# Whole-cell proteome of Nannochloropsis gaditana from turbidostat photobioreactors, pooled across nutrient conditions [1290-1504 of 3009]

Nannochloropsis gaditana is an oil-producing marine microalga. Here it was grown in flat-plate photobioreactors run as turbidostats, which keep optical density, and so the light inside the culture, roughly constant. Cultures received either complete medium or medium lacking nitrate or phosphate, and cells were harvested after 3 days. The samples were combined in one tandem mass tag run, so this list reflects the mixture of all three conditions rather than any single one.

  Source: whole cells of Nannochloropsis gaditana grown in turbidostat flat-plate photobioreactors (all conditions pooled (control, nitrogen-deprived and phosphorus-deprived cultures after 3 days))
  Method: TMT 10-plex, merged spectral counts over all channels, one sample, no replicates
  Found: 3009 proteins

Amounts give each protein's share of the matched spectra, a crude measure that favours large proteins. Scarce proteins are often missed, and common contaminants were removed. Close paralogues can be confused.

  LYPLA2 Lysophospholipase II [K8Z7I5]  0.019%
  Naga_100041g18 Uncharacterized protein [W7T252]  0.019%
  Naga_100156g2 Acy1-like metalloprotease [W7T1E0]  0.019%
  Naga_100019g45 Signal peptide peptidase family protein [W7T3L6]  0.019%
  Naga_100060g12 Aldehyde/histidinol dehydrogenase [W7T538]  0.019%
  GLNRS Glutamine-trna ligase [W7TED8]  0.019%
  Naga_100043g40 Nicotinamide N-methyltransferase, putative [W7TI43]  0.019%
  Naga_100001g139 Uncharacterized protein [W7TID1]  0.019%
  Naga_100204g5 Psbp domain-containing protein chloroplastic-like protein [W7TLE2]  0.019%
  Naga_100684g4 Mitochondrial 2-oxoglutarate malate carrier protein [W7TLF9]  0.019%
  Naga_100065g6 Serine palmitoyltransferase [W7T5H4]  0.019%
  Naga_100305g3 Succinate dehydrogenase [ubiquinone] iron-sulfur subunit, mitochondrial [W7U0Z2]  0.019%
  Naga_100012g48 Splicing factor u2af large subunit [W7TMK0]  0.019%
  GBP5 Guanylate-binding protein [W7TVL0]  0.019%
  NGA_0208100 Protein atypical group [K8YTT3]  0.019%
  Naga_100006g29 Cyclopropane fatty acid synthase [W7TQY4]  0.019%
  Naga_100101g1 Eukaryotic translation initiation factor 3 subunit E [W7TKC0]  0.019%
  Naga_100169g8 AP2/ERF domain-containing protein [W7TN81]  0.019%
  Naga_100004g113 Abc subfamily abcg [W7TXD4]  0.019%
  Naga_100208g6 Carbonyl reductase [W7T5T2]  0.019%
  Naga_100189g9 Iron-sulfur cluster assembly protein [W7T8M1]  0.019%
  Naga_100148g14 DUF1995 domain-containing protein [W7TFS3]  0.019%
  Naga_100309g6 Histone deacetylase [W7TJ08]  0.019%
  Naga_100319g3 Uncharacterized protein [W7TK94]  0.019%
  Naga_100008g57 Heat shock protein 70 [W7TLI6]  0.019%
  Naga_100036g37 Gtp-binding protein [W7TLY2]  0.019%
  Naga_100002g113 Geranylgeranyl pyrophosphate synthase [W7TNT7]  0.019%
  Naga_100418g3 Sumo-activating enzyme subunit 2 [W7TP04]  0.019%
  Naga_100124g9 Importin-beta [W7TR49]  0.019%
  Naga_100203g10 Electron transfer flavoprotein [W7TSU9]  0.019%
  Naga_100029g37 Wd repeat and fyve domain-containing protein 3 [W7TSW7]  0.019%
  Naga_100029g24 Uncharacterized protein [W7TSX8]  0.019%
  Naga_100013g35 Poly-specific ribonuclease parn [W7TTH9]  0.019%
  Naga_100015g10 PolyU-binding-splicing factor PUF60 [W7U4B1]  0.019%
  Naga_102887g1 Fructose--bisphosphatase 2 [W7TD05]  0.019%
  Naga_100040g5 RuvB-like helicase [W7TAI8]  0.019%
  NGA_0430001 Mitochondrial glycoprotein [W7TM47]  0.019%
  Naga_100026g6 Disulfide isomerase [W7TT31]  0.019%
  NGA_2030300 Nuclear autoantigenic sperm protein [W7U732]  0.019%
  Naga_100042g3 Ribonucleoprotein LSM [W7TTD5]  0.019%
  Naga_100139g16 Transmembrane protein [W7TTD6]  0.019%
  Naga_100040g46 Uncharacterized protein [W7TTV6]  0.019%
  Naga_100015g2 EF-Hand 1, calcium-binding site [W7TVN6]  0.019%
  Naga_100196g2 PAP/25A-associated [W7TXG0]  0.019%
  Naga_100377g5 Uncharacterized protein [W7TY60]  0.019%
  Naga_100024g5 Carbonic anhydrase [W7TZZ4]  0.019%
  Naga_100342g3 Xanthine phosphoribosyltransferase [W7TK51]  0.019%
  Naga_100097g4 Uncharacterized protein [W7U1W6]  0.019%
  Naga_100001g208 Peptidyl-prolyl cis-trans isomerase [W7U229]  0.019%
  NUO10 Nadh ubiquinone [W7UBY9]  0.019%
  Naga_100107g5 Uncharacterized protein [W7U439]  0.019%
  Naga_100097g2 Uncharacterized protein [W7U2E4]  0.019%
  Naga_100162g9 Phosphoglucomutase phosphomannomutase alpha beta alpha domain i [W7TZA7]  0.019%
  Naga_100236g3 Uncharacterized protein [W7TXX9]  0.019%
  Naga_100136g6 Fkbp-type peptidyl-prolyl cis-trans isomerase [W7TQC7]  0.019%
  Naga_100067g6 2-c-methyl-d-erythritol 4-phosphate cytidylyltransferase [W7TNV7]  0.019%
  Naga_100040g29 Cytochrome b-c1 complex subunit 8 [W7TKM2]  0.019%
  Naga_100011g29 Tic22-like protein [W7TG29]  0.019%
  Naga_100361g3 Uncharacterized protein [W7T680]  0.019%
  FRMB S-formylglutathione hydrolase [K8Z4L7]  0.019%
  Naga_100006g103 Ubiquitin-associated/translation elongation factor EF1B [W7U1E4]  0.019%
  PSMB4 Proteasome subunit beta type [W7U8L3]  0.019%
  Naga_100116g18 Short-chain dehydrogenase reductase sdr [W7TWB7]  0.019%
  Naga_100001g167 Putative S-adenosyl-L-methionine-dependent methyltransferase MidA [W7U1W5]  0.019%
  NGA_0728400 Exported nucleotide-binding protein [K8ZCI2]  0.019%
  Naga_100094g1 ER membrane protein complex subunit 1 [W7TWI1]  0.019%
  Naga_100104g5 U2 small nuclear ribonucleoprotein auxiliary factor u2af [W7U4N9]  0.019%
  Naga_100443g2 WHIM2 domain-containing protein [W7U7X9]  0.019%
  Naga_100017g53 Uncharacterized protein [W7UA21]  0.019%
  Naga_100009g102 Pseudouridylate synthase [W7U6V3]  0.019%
  Naga_100131g6 Isochorismatase [W7U6T6]  0.019%
  Naga_100241g5 Ketose-bisphosphate aldolase class-ii-like protein [W7U1F4]  0.019%
  Naga_100042g35 Alpha/beta hydrolase family protein [W7U0V4]  0.019%
  Naga_100025g3 Importin subunit alpha [W7U0R9]  0.019%
  Naga_100047g38 Aspartyl-trna synthetase [W7TVH3]  0.019%
  Naga_100097g15 Pentatricopeptide repeat containing protein [W7TTJ6]  0.019%
  Naga_100013g67 Adp-ribosylation factor gtpase-activating protein agd7 [W7TTI7]  0.019%
  Naga_100007g94 Peptidase [W7TSP2]  0.019%
  Naga_100994g1 Hydroxyacylglutathione mitochondrial [W7TSB8]  0.019%
  RRL2 Ribonucleoside-diphosphate reductase [W7TNT2]  0.019%
  Naga_100055g33 Pyridoxal phosphate homeostasis protein [W7TMB7]  0.019%
  Naga_100010g20 Glycyl-trna synthetase [W7TM99]  0.019%
  Naga_100233g1 B box-type domain-containing protein [W7TKN4]  0.019%
  Naga_100031g37 Fad-linked oxidoreductase [W7TJS7]  0.019%
  Naga_100014g57 SPX domain-containing protein [W7TGL0]  0.019%
  abpA Alpha-actinin-4 [W7TDK0]  0.019%
  Naga_100068g28 Dnaj subfamily c member 3 protein [W7TDH1]  0.019%
  Naga_100508g3 Peptidyl-prolyl cis-trans isomerase [W7TBA9]  0.019%
  Naga_100012g41 Uncharacterized protein [W7T524]  0.019%
  Naga_101539g1 Glutathione s [W7TH45]  0.019%
  NGA_0163100 Thioredoxin-1 [K8YVK2]  0.019%
  NGATSA_3000800 HTH cro/C1-type domain-containing protein [I2CQM6]  0.019%
  Naga_100035g4 Kinesin-like protein [W7TUW7]  0.019%
  RU2A U2 small nuclear ribonucleoprotein a [W7TZT2]  0.019%
  Naga_100114g12 Cytochrome c peroxidase [W7UA94]  0.019%
  Naga_100124g3 Wd repeat protein [W7U9T0]  0.019%
  SRP72 Signal recognition particle subunit SRP72 [W7TLA7]  0.019%
  EIF4G Eukaryotic translation initiation factor 4 [W7TC97]  0.019%
  Naga_100010g94 Putative aldehyde oxidase 2 [W7TJA3]  0.019%
  Naga_100014g34 Protein kinase, ATP binding site [W7TZP8]  0.019%
  Naga_100058g15 Vacuolar protein sortingassociated protein [W7U6N6]  0.019%
  Naga_100001g188 Protein myg1 [W7U199]  0.017%
  Naga_100051g9 Xylulose kinase-like protein [W7T5Q4]  0.017%
  Naga_100678g4 Uncharacterized protein [W7TC04]  0.017%
  NUOF Nadh dehydrogenase [W7T6R7]  0.017%
  NGA_0347602 Uncharacterized protein [W7T3I2]  0.017%
  CCBL Kynurenine-oxoglutarate transaminase / cysteine-S-conjugate beta-lyase [K8Z9F0]  0.017%
  Naga_100010g42 Uncharacterized protein [W7U2Q5]  0.017%
  NGA_0524200 Uncharacterized protein [W7TAA5]  0.017%
  Naga_100073g11 3-oxoacyl-[acyl-carrier-protein] reductase [W7TRW9]  0.017%
  Naga_100004g63 Tpr repeat protein [W7TMG9]  0.017%
  NGA_0545300 Soluble pyridine nucleotide transhydrogenase stha [K8YRQ7]  0.017%
  Naga_100179g1 Uncharacterized protein [W7UBB4]  0.017%
  NGA_0379400 Zinc metalloendopeptidase [K8YUR0]  0.017%
  Naga_101203g1 Sulfide-quinone oxidoreductase [W7TSP9]  0.017%
  Naga_100161g2 Sulfate large subunit [W7TCA9]  0.017%
  Naga_100012g24 DUF6816 domain-containing protein [W7TDH6]  0.017%
  Naga_100117g17 DUF3598 domain-containing protein [W7TMB2]  0.017%
  Naga_100282g1 Vacuolar sorting receptor thioredoxin-like domain-containing protein [W7TP62]  0.017%
  Naga_100107g13 ATPase ASNA1 homolog [W7U3J2]  0.017%
  TRPD Anthranilate phosphoribosyltransferase [K8YW28]  0.017%
  TIM23 Mitochondrial import inner membrane translocase subunit tim23 [W7TXH2]  0.017%
  Naga_100013g3 Uncharacterized protein [W7TWP7]  0.017%
  Naga_100080g24 Actin related protein [W7TUS4]  0.017%
  Naga_100091g11 Uncharacterized protein [W7UD03]  0.017%
  Naga_100007g98 Transmembrane protein [W7U041]  0.017%
  Naga_100237g2 Electron transport accessory protein-like domain protein [W7TV57]  0.017%
  Naga_100004g160 Ferredoxin (2fe-2s) [W7TQF0]  0.017%
  Naga_100002g158 Riboflavin biosynthesis protein [W7TRI1]  0.017%
  Naga_100022g62 Adp-ribosylation factor 3 [W7TR65]  0.017%
  Naga_101566g1 Ribosomal protein L30 [W7TJM1]  0.017%
  Naga_100078g8 U2 small nuclear auxiliary small [W7TH55]  0.017%
  Naga_100330g5 3mercaptopyruvate sulfurtransferase [W7TBX7]  0.017%
  Naga_100137g15 NAD(P)-binding domain protein [W7TBI6]  0.017%
  Fe Superoxide dismutase [W7T7U7]  0.017%
  Naga_100051g18 Zip zinc transporter family protein [W7T5N3]  0.017%
  rps16 30S ribosomal protein S16, chloroplastic [K9ZX76]  0.017%
  CTSA Carboxypeptidase [K8YUH7]  0.017%
  NGATSA_3022500 Succinate dehydrogenase [ubiquinone] cytochrome b small subunit [W7TCL8]  0.017%
  Naga_100043g30 YbaB-like DNA-binding protein [W7TRK9]  0.017%
  Naga_100139g2 Proteinase inhibitor I25, cystatin [W7TSU2]  0.017%
  rps18 30S ribosomal protein S18, chloroplastic [K9ZV97]  0.017%
  Naga_100033g41 Uncharacterized protein [W7UC87]  0.017%
  Naga_100175g2 RNA binding protein [W7TED5]  0.017%
  NGA_0415000 Acetylserotonin o-methyltransferase-like protein [W7UAS6]  0.017%
  Naga_100285g3 Abc subfamily abcg [W7U581]  0.017%
  NGA_0694600 Protein phosphatase 2c [K8YWH6]  0.017%
  NGA_0602310 2Fe-2S ferredoxin-type domain protein [W7TAX7]  0.017%
  NGATSA_2029300 Phosphatidylinositol-bisphosphatase [I2CRE3]  0.017%
  NGATSA_3015100 Ran GTPase-activating protein 1 [I2CR24]  0.017%
  Naga_100005g60 SnoaL-like domain-containing protein [W7TYD6]  0.017%
  NGATSA_3056700 Metacaspase [I2CPA5]  0.017%
  NGATSA_3021300 Lysosomal alpha-mannosidase [I2CPA4]  0.017%
  MARS Methionyl-tRNA synthetase [K8YQC4]  0.017%
  Naga_100203g3 Epsin-like protein [W7U8E7]  0.017%
  NGATSA_2061700 Prp8 binding protein [I2CS67]  0.017%
  Naga_100023g54 Sh2 domain containing protein [W7T6K9]  0.017%
  PFK Pyrophosphate--fructose-6-phosphate 1-phosphotransferase [W7TMW0]  0.017%
  Naga_100487g4 Pentatricopeptide repeat containing protein [W7T1R0]  0.017%
  Naga_100253g7 Coronin [W7TD57]  0.017%
  Naga_100056g7 Uncharacterized protein [W7TLZ4]  0.017%
  Naga_100094g14 Ring u-box domain-containing protein [W7TP79]  0.017%
  Naga_100004g49 Phenylalanyl-trna synthetase beta chain [W7TXC3]  0.017%
  LCYB Lycopene beta cyclase [W7TY76]  0.017%
  Naga_100114g20 Uncharacterized protein [W7UAA3]  0.017%
  Naga_100006g11 Ubiquitin thioesterase OTU [W7U9X0]  0.017%
  Naga_100036g7 Rna binding protein [W7U5L7]  0.017%
  Naga_100071g9 UDPglucose pyrophosphorylase [W7U8C1]  0.017%
  Naga_100012g26 Haloacid dehalogenase-like hydrolase [W7T531]  0.017%
  Naga_100433g5 Uncharacterized protein [W7T1R8]  0.017%
  Naga_100064g17 Cytochrome b5 domain-containing [W7T560]  0.017%
  Naga_100076g5 Adenylyl cyclase-associated protein [W7TVS0]  0.017%
  Naga_100165g8 Electron transfer flavoprotein subunit beta [W7TBJ4]  0.017%
  Naga_100019g23 Sit4 phosphatase-associated family protein [W7TD98]  0.017%
  Naga_100049g18 Serine threonine-protein kinase dclk3 [W7TDL2]  0.017%
  CDPK Calcium-dependent protein kinase [W7TE55]  0.017%
  Naga_100048g14 Aldo keto reductase [W7TFV2]  0.017%
  Naga_100016g70 Short chain dehydrogenase [W7TG61]  0.017%
  Naga_100077g11 C-CAP/cofactor C-like domain protein [W7TIS4]  0.017%
  Naga_100165g2 Heat shock protein [W7TJE3]  0.017%
  Naga_100995g1 Chaperonin [W7TJQ1]  0.017%
  Naga_100034g32 Uncharacterized protein [W7TKW0]  0.017%
  Naga_100190g6 Transmembrane emp24 domain-containing protein 10 [W7TMZ8]  0.017%
  Naga_100064g27 Pyruvate dehydrogenase [W7TN62]  0.017%
  Naga_100008g73 Transferase caf17 mitochondrial-like protein [W7TPM8]  0.017%
  Naga_100583g3 Uncharacterized protein [W7TPR8]  0.017%
  Naga_100032g26 Dienelactone hydrolase family protein [W7TPV0]  0.017%
  Naga_100036g40 Fusca protein fus6 [W7TPY2]  0.017%
  Naga_100154g4 Methyltransferase type 11 [W7TQD4]  0.017%
  Naga_100009g34 Eukaryotic translation initiation factor 2a [W7TR14]  0.017%
  Naga_100017g58 Had family hydrolase [W7TRE2]  0.017%
  Naga_100029g5 5-cytosolic iii [W7TT02]  0.017%
  Naga_100198g11 Uncharacterized protein [W7TT44]  0.017%
  Naga_100017g86 Gun4 domain protein [W7TUI4]  0.017%
  Naga_100020g53 Atp-binding cassette transporter [W7TV76]  0.017%
  Naga_100017g11 Uroporphyrinogen decarboxylase [W7UA58]  0.017%
  Naga_100023g42 Phosphoinositol transporter [W7T865]  0.017%
  Naga_100141g4 Allantoicase [W7U1M7]  0.017%
  Naga_100017g27 Sorting and assembly machinery component 50 putative [W7U1Z2]  0.017%
  IPS Glucose-6-phosphate isomerase [W7U929]  0.017%
  Naga_100044g35 Pyridoxamine 5-phosphate oxidase, putative [W7U5H2]  0.017%
  Naga_100288g2 Uncharacterized protein [W7U528]  0.017%
  Naga_100013g72 Nicotinamide nucleotide transhydrogenase [W7U3Y9]  0.017%
  Naga_100003g176 Nicotinate phosphoribosyltransferase-like protein [W7U3G2]  0.017%
  Naga_100056g3 Uncharacterized protein [W7U2Y5]  0.017%
  Naga_100075g11 DNA-binding SAP [W7TKR7]  0.017%
  Naga_100019g46 Uncharacterized protein [W7TM01]  0.017%
  Naga_100025g66 Homoserine o-acetyltransferase [W7U0T2]  0.017%
  PP Serine/threonine-protein phosphatase [W7TZP1]  0.017%
  Naga_100017g28 Aspartate aminotransferase [W7TUL7]  0.017%
  Naga_100114g11 Glycoside hydrolase family 31 protein [W7TU61]  0.017%
  PEngA Gtp-binding protein [W7TQC4]  0.017%
  Naga_100023g40 Reticulon 4 interacting protein 1 [W7TPG9]  0.017%
  Naga_100141g14 Thioredoxin family protein [W7THR9]  0.017%
  APM2 Ap-2 complex subunit mu [W7TFH3]  0.017%